== HEMK1 – Uncharacterized protein, Gallus gallus [E1BTM2] ==

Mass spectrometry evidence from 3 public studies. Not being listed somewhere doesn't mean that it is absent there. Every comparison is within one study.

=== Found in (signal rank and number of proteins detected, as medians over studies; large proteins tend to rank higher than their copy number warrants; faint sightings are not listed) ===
midbrain — no. 3000 of 5800 (1 study)

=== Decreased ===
day 6 vs day 1 of chondrogenic culture — chondrogenic micromass cultures from chicken embryonic limb bud chondroprogenitor cells — 2.9× (n=3)

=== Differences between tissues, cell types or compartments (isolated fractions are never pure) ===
migrasomes (trypsin) vs cell body — Gallus gallus embryo cells — 1.7× higher (n=2)